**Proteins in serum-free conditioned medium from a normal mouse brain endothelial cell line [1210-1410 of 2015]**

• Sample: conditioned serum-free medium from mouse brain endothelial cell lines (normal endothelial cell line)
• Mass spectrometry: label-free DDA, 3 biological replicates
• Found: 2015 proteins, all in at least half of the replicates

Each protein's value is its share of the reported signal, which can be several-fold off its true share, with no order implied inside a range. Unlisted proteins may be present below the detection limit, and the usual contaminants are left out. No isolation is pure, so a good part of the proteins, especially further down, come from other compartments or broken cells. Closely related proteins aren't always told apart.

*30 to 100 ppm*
• Acat1 (Acetyl-CoA acetyltransferase, mitochondrial)	usual location: mitochondrion
• Actl6a (Actin-like protein 6A)	usual location: nucleus
• Adi1 (Acireductone dioxygenase)	usual location: cytoplasm and nucleus
• Akt1 (RAC-alpha serine/threonine-protein kinase)	usual location: cytoplasm and nucleus
• Atp5if1 (ATPase inhibitor, mitochondrial)	usual location: mitochondrion
• Bcam (Basal cell adhesion molecule)	usual location: cell membrane
• Brox (BRO1 domain-containing protein BROX)	usual location: nucleus
• Cdon (Cell adhesion molecule-related/down-regulated by oncogenes)	usual location: cell membrane
• Cnpy4 (Protein canopy homolog 4)	usual location: secreted
• Cul4b (Cullin-4B)	usual location: cytoplasm and nucleus
• Dpp7 (Dipeptidyl peptidase 2)	usual location: lysosome and cytoplasmic vesicle
• Echs1 (Enoyl-CoA hydratase, mitochondrial)	usual location: mitochondrion
• F8 (Coagulation factor VIII)	usual location: secreted and extracellular space
• Farsa (Phenylalanine--tRNA ligase alpha subunit)	usual location: cytoplasm
• Fermt2 (Fermitin family homolog 2)	usual location: cytoplasm and cell cortex
• Gabarapl2 (Gamma-aminobutyric acid receptor-associated protein-like 2)	usual location: cytoplasmic vesicle and autophagosome
• Gatd3 (Glutamine amidotransferase-like class 1 domain-containing protein 3, mitochondrial)	usual location: mitochondrion
• Gpx4 (Phospholipid hydroperoxide glutathione peroxidase GPX4)	usual location: mitochondrion and cytoplasm
• Nckap1 (Nck-associated protein 1)	usual location: cell membrane and cell projection
• Pcdh17 (Protocadherin 17)
• Pcdh9 (Protocadherin 9)
• Pdlim7 (PDZ and LIM domain protein 7)	usual location: cytoplasm and cytoskeleton
• RTRAF (RNA transcription, translation and transport factor protein)	usual location: nucleus and cytoplasm
• Sec24d (Sec24 related gene family, member D (S. cerevisiae))
• Selp (P-selectin)	usual location: cell membrane
• Sgta (Small glutamine-rich tetratricopeptide repeat-containing protein alpha)	usual location: cytoplasm and nucleus
• Spag9 (C-Jun-amino-terminal kinase-interacting protein 4)	usual location: cytoplasm and perinuclear region
• Tfg (TFG protein)
• Vps45 (Vacuolar protein sorting-associated protein 45)	usual location: Golgi and endosome membrane

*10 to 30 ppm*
• Abce1 (ATP-binding cassette sub-family E member 1)	usual location: cytoplasm and mitochondrion
• Abi1 (Abl interactor 1)	usual location: cytoplasm and nucleus
• Acat2 (Acetyl-CoA acetyltransferase, cytosolic)	usual location: cytoplasm and cytosol
• Aco1 (Cytoplasmic aconitate hydratase)	usual location: cytoplasm and cytosol
• Adamtsl4 (ADAMTS-like protein 4)	usual location: secreted and extracellular space
• Add1 (Alpha-adducin)	usual location: cytoplasm and cytoskeleton
• Adk (Adenosine kinase)	usual location: nucleus and cytoplasm
• Adrm1 (Proteasomal ubiquitin receptor ADRM1)	usual location: cytoplasm and nucleus
• Ago2 (Protein argonaute-2)	usual location: cytoplasm and p-body
• Ak1 (Adenylate kinase isoenzyme 1)	usual location: cytoplasm
• Aldh3a1 (Aldehyde dehydrogenase, dimeric NADP-preferring)	usual location: cytoplasm
• Ampd3 (AMP deaminase 3)
• Ap1g1 (AP-1 complex subunit gamma-1)	usual location: Golgi and cytoplasmic vesicle
• Appl1 (DCC-interacting protein 13-alpha)	usual location: early endosome membrane and nucleus
• Arih1 (E3 ubiquitin-protein ligase ARIH1)	usual location: cytoplasm and nucleus
• Atp1a1 (Sodium/potassium-transporting ATPase subunit alpha-1)	usual location: cell membrane and basolateral cell membrane
• Ca13 (Carbonic anhydrase 13)
• Capns1 (Calpain small subunit 1)	usual location: cytoplasm and cell membrane
• Carhsp1 (Calcium-regulated heat stable protein 1)	usual location: cytoplasm and p-body
• Casp8 (Caspase-8)	usual location: cytoplasm and nucleus
• Cav1 (Caveolin-1)	usual location: Golgi and cell membrane
• Cbx5 (Chromobox protein homolog 5)	usual location: nucleus and chromosome
• Ccbe1 (Collagen and calcium-binding EGF domain-containing protein 1)	usual location: secreted
• Ccdc124 (Coiled-coil domain-containing protein 124)	usual location: cytoplasm and cytoskeleton
• Cd99l2 (CD99 antigen-like protein 2)	usual location: cell membrane and cell junction
• Cdc42bpb (Serine/threonine-protein kinase MRCK beta)	usual location: cytoplasm and cell membrane
• Cep55 (Centrosomal protein of 55 kDa)	usual location: cytoplasm and cytoskeleton
• Cfh (Complement factor H)	usual location: secreted
• Chmp2a (Charged multivesicular body protein 2a)	usual location: late endosome membrane and cytoplasm
• Chmp4b (Charged multivesicular body protein 4b)	usual location: cytoplasm and cytosol
• Ciao1 (Probable cytosolic iron-sulfur protein assembly protein CIAO1)	usual location: cytoplasm
• Ciapin1 (Anamorsin)	usual location: cytoplasm and nucleus
• Ckap5 (Cytoskeleton-associated protein 5)	usual location: cytoplasm and cytoskeleton
• Cnn2 (Calponin-2)
• Cpsf6 (Cleavage and polyadenylation specificity factor subunit 6)	usual location: nucleus and nucleoplasm
• Ctnna2 (Catenin alpha-2)	usual location: cell membrane and cytoplasm
• Ctso (Cathepsin O)	usual location: lysosome
• Cxcl12 (Stromal cell-derived factor 1)	usual location: secreted
• Ddx17 (Probable ATP-dependent RNA helicase DDX17)	usual location: nucleus and nucleolus
• Denr (Density-regulated protein)	usual location: cytoplasm
• Dnajc8 (DnaJ homolog subfamily C member 8)	usual location: nucleus
• Dync1li1 (Cytoplasmic dynein 1 light intermediate chain 1)	usual location: cytoplasm and chromosome
• Ech1 (Delta(3,5)-Delta(2,4)-dienoyl-CoA isomerase, mitochondrial)	usual location: mitochondrion and peroxisome
• Eci1 (Enoyl-CoA delta isomerase 1, mitochondrial)	usual location: mitochondrion
• Edf1 (Endothelial differentiation-related factor 1)	usual location: cytoplasm and nucleus
• Efna5 (Ephrin-A5)	usual location: cell membrane and membrane
• Eif4a3 (Eukaryotic initiation factor 4A-III)	usual location: nucleus and cytoplasm
• Eif5 (Eukaryotic translation initiation factor 5)	usual location: cytoplasm
• Elmo1 (Engulfment and cell motility protein 1)	usual location: cytoplasm and cell membrane
• Eloc (Elongin-C)	usual location: nucleus
• Epn3 (Epsin-3)	usual location: cytoplasm and cell cortex
• Eps15l1 (Epidermal growth factor receptor substrate 15-like 1)	usual location: cell membrane and nucleus
• F11r (Junctional adhesion molecule A)	usual location: cell junction and tight junction
• Fam20c (Extracellular serine/threonine protein kinase FAM20C)	usual location: Golgi and secreted
• Farp1 (FERM, ARHGEF and pleckstrin domain-containing protein 1)	usual location: cell membrane and synapse
• Fbl (rRNA 2'-O-methyltransferase fibrillarin)	usual location: nucleus and nucleolus
• Fbn2 (Fibrillin-2)	usual location: secreted and extracellular space
• Fen1 (Flap endonuclease 1)	usual location: nucleus and nucleolus
• Fubp1 (Far upstream element-binding protein 1)	usual location: nucleus
• Gaa (Lysosomal alpha-glucosidase)	usual location: lysosome
• Galk1 (Galactokinase)
• Ghr (Growth hormone receptor)	usual location: cell membrane and secreted
• Gnpda1 (Glucosamine-6-phosphate deaminase 1)	usual location: cytoplasm
• Gss (Glutathione synthetase)
• Hibch (3-hydroxyisobutyryl-CoA hydrolase, mitochondrial)	usual location: mitochondrion
• Hmgcs1 (Hydroxymethylglutaryl-CoA synthase, cytoplasmic)	usual location: cytoplasm
• Hmox1 (Heme oxygenase 1)	usual location: endoplasmic reticulum
• Hnrnpdl (Heterogeneous nuclear ribonucleoprotein D-like)	usual location: nucleus and cytoplasm
• Hypk (Huntingtin-interacting protein K)	usual location: nucleus and cytoplasm
• Ifit1 (Antiviral innate immune response effector IFIT1)	usual location: cytoplasm
• Ipo5 (Importin-5)	usual location: cytoplasm and nucleus
• Ist1 (IST1 homolog)	usual location: cytoplasmic vesicle and cytoplasm
• Lactb2 (Endoribonuclease LACTB2)	usual location: mitochondrion
• Lgals9 (Galectin-9)	usual location: cytoplasm and nucleus
• Lims1 (LIM and senescent cell antigen-like-containing domain protein 1)	usual location: cell junction and focal adhesion
• Lmnb2 (Lamin-B2)	usual location: nucleus
• Lpl (Lipoprotein lipase)	usual location: cell membrane and secreted
• Lrp5 (Low-density lipoprotein receptor-related protein 5)	usual location: membrane and endoplasmic reticulum
• Ltbp4 (Latent-transforming growth factor beta-binding protein 4)	usual location: secreted and extracellular space
• Map1b (Microtubule-associated protein 1B)	usual location: cytoplasm and cytoskeleton
• Map2k1 (Dual specificity mitogen-activated protein kinase kinase 1)	usual location: cytoplasm and cytoskeleton
• Mbtps1 (Membrane-bound transcription factor site-1 protease)	usual location: endoplasmic reticulum and Golgi
• Mcm3 (DNA replication licensing factor MCM3)	usual location: nucleus and chromosome
• Mcts1 (Malignant T-cell-amplified sequence 1)	usual location: cytoplasm
• Mgat4b (Alpha-1,3-mannosyl-glycoprotein 4-beta-N-acetylglucosaminyltransferase B)	usual location: Golgi
• Mob4 (MOB-like protein phocein)	usual location: cytoplasm and perinuclear region
• Mogs (Mannosyl-oligosaccharide glucosidase)	usual location: endoplasmic reticulum
• Mprip (Myosin phosphatase Rho-interacting protein)	usual location: cytoplasm and cytoskeleton
• Msrb3 (Methionine-R-sulfoxide reductase B3, mitochondrial)	usual location: endoplasmic reticulum
• Mta2 (Metastasis-associated protein MTA2)	usual location: nucleus
• Mylk (Myosin light chain kinase, smooth muscle)	usual location: cytoplasm and cell projection
• Naa10 (N-alpha-acetyltransferase 10)	usual location: cytoplasm and nucleus
• Naa15 (N-alpha-acetyltransferase 15, NatA auxiliary subunit)	usual location: cytoplasm and nucleus
• Ndrg1 (Protein NDRG1)	usual location: cytoplasm and cytosol
• Nhlrc2 (NHL repeat-containing protein 2)	usual location: cytoplasm and cytosol
• Nisch (Nischarin)	usual location: cell membrane and cytoplasm
• Nudcd1 (NudC domain-containing protein 1)	usual location: cytoplasm and nucleus
• Nup214 (Nuclear pore complex protein Nup214)	usual location: nucleus and nuclear pore complex
• P10404 (MLV-related proviral Env polyprotein)	usual location: virion membrane and cell membrane
• Paip1 (Polyadenylate-binding protein-interacting protein 1)	usual location: cytoplasm
• Papss1 (Bifunctional 3'-phosphoadenosine 5'-phosphosulfate synthase 1)
• Pbdc1 (Protein PBDC1)
• Pcdh12 (Protocadherin-12)	usual location: cell membrane and cell junction
• Pdcd10 (Programmed cell death protein 10)	usual location: cytoplasm and Golgi
• Pdgfa (Platelet-derived growth factor subunit A)	usual location: secreted
• Pfdn5 (Prefoldin subunit 5)	usual location: nucleus
• Pfdn6 (Prefoldin subunit 6)
• Pgm3 (Phosphoacetylglucosamine mutase)
• Phpt1 (14 kDa phosphohistidine phosphatase)	usual location: cytoplasm
• Picalm (Phosphatidylinositol-binding clathrin assembly protein)	usual location: cell membrane and membrane
• Plxnb2 (Plexin-B2)	usual location: cell membrane
• Pofut2 (GDP-fucose protein O-fucosyltransferase 2)	usual location: endoplasmic reticulum and Golgi
• Ppfibp1 (Liprin-beta-1)	usual location: cytoplasm and cell cortex
• Ppih (Peptidyl-prolyl cis-trans isomerase H)	usual location: nucleus and cytoplasm
• Ppil1 (Peptidyl-prolyl cis-trans isomerase-like 1)	usual location: nucleus
• Ppme1 (Protein phosphatase methylesterase 1)
• Ppp1cc (Serine/threonine-protein phosphatase PP1-gamma catalytic subunit)	usual location: cytoplasm and nucleus
• Ppp1r12a (Protein phosphatase 1 regulatory subunit 12A)	usual location: cytoplasm and cytoskeleton
• Ppp1r2 (Protein phosphatase inhibitor 2)
• Ppp5c (Serine/threonine-protein phosphatase 5)	usual location: nucleus and cytoplasm
• Prkaca (cAMP-dependent protein kinase catalytic subunit alpha)	usual location: cytoplasm and cell membrane
• Prpf8 (Pre-mRNA-processing-splicing factor 8)	usual location: nucleus
• Psmd9 (26S proteasome non-ATPase regulatory subunit 9)
• Psph (Phosphoserine phosphatase)	usual location: cytoplasm and cytosol
• Ptprm (Receptor-type tyrosine-protein phosphatase mu)	usual location: cell membrane
• Pum3 (Pumilio homolog 3)	usual location: nucleus and nucleolus
• Pvr (Poliovirus receptor)
• Pycr3 (Pyrroline-5-carboxylate reductase 3)	usual location: cytoplasm
• Rabep1 (Rab GTPase-binding effector protein 1)	usual location: cytoplasm and early endosome
• Ranbp3 (Ran-binding protein 3)	usual location: cytoplasm and nucleus
• Rap2a (Ras-related protein Rap-2a)	usual location: midbody and cell projection
• Rcc2 (Protein RCC2)	usual location: nucleus and nucleolus
• Renbp (N-acylglucosamine 2-epimerase)
• RO60 (RNA-binding protein Ro60)	usual location: cytoplasm
• Rpa2 (Replication protein A 32 kDa subunit)	usual location: nucleus and pml body
• Rpl22 (Large ribosomal subunit protein eL22)	usual location: cytoplasm
• Rpl23a (Large ribosomal subunit protein uL23)	usual location: cytoplasm and nucleus
• Rpl31 (Large ribosomal subunit protein eL31)	usual location: cytoplasm
• Rpl37a (Large ribosomal subunit protein eL43)	usual location: cytoplasm
• Rrm2 (Ribonucleoside-diphosphate reductase subunit M2)	usual location: cytoplasm and nucleus
• S100a4 (Protein S100-A4)	usual location: secreted and nucleus
• Scp2 (Sterol carrier protein 2)	usual location: cytoplasm and peroxisome
• Sec23a (Protein transport protein Sec23A)	usual location: cytoplasmic vesicle and copii-coated vesicle membrane
• Sema3g (Semaphorin-3G)	usual location: secreted
• Sephs1 (Selenide, water dikinase 1)	usual location: cell membrane and nucleus
• Sf3a1 (Splicing factor 3A subunit 1)	usual location: nucleus
• Siae (Sialate O-acetylesterase)	usual location: lysosome and cytoplasm
• Smarca5 (SWI/SNF-related matrix-associated actin-dependent regulator of chromatin subfamily A member 5)	usual location: nucleus and chromosome
• Smc2 (Structural maintenance of chromosomes protein 2)	usual location: nucleus and cytoplasm
• Snrnp200 (U5 small nuclear ribonucleoprotein 200 kDa helicase)	usual location: nucleus
• Snrpf (Small nuclear ribonucleoprotein F)	usual location: cytoplasm and cytosol
• Sorbs1 (Sorbin and SH3 domain-containing protein 1)	usual location: cell junction and adherens junction
• Specc1l (Cytospin-A)	usual location: cytoplasm and cytoskeleton
• Srp9 (Signal recognition particle 9 kDa protein)	usual location: cytoplasm
• Srsf3 (Serine/arginine-rich splicing factor 3)	usual location: nucleus and cytoplasm
• Strn3 (Striatin-3)	usual location: cytoplasm and membrane
• Sulf2 (Extracellular sulfatase Sulf-2)	usual location: endoplasmic reticulum and Golgi
• Tbc1d15 (TBC1 domain family member 15)	usual location: cytoplasm
• Tbl1x (F-box-like/WD repeat-containing protein TBL1X)	usual location: nucleus
• Timm8a1 (Mitochondrial import inner membrane translocase subunit Tim8 A)	usual location: mitochondrion
• Tnpo1 (Transportin-1)	usual location: cytoplasm and nucleus
• Trnt1 (CCA tRNA nucleotidyltransferase 1, mitochondrial)	usual location: mitochondrion and cytoplasm
• Tsnax (Translin-associated protein X)	usual location: cytoplasm and perinuclear region
• Ubap2l (Ubiquitin-associated protein 2-like)	usual location: nucleus and chromosome
• Ubqln1 (Ubiquilin-1)	usual location: nucleus and cytoplasm
• Vdac1 (Non-selective voltage-gated ion channel VDAC1)	usual location: mitochondrion and cell membrane
• Vps25 (Vacuolar protein-sorting-associated protein 25)	usual location: cytoplasm and endosome membrane
• Wdr5 (WD repeat-containing protein 5)	usual location: nucleus
• Xdh (Xanthine dehydrogenase/oxidase)	usual location: cytoplasm and peroxisome
• Xpo1 (Exportin-1)	usual location: cytoplasm and nucleus
• Yes1 (Tyrosine-protein kinase Yes)	usual location: cell membrane and cytoplasm
• Zpr1 (Zinc finger protein ZPR1)	usual location: nucleus and cytoplasm